== Glycine max Uncharacterized protein (LOC100306092) ==

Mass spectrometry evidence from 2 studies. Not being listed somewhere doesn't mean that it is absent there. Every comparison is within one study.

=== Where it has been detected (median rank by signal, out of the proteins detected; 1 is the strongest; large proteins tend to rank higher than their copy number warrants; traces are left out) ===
root — #2400 of 5500 (1 study)
leaf — #3000 of 7200 (1 study)

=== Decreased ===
flooding (2 days) vs non-flooded, in mutant line — roots including hypocotyl of 4-day-old soybean seedlings, flooding-tolerant mutant line — 2.8x (n=3)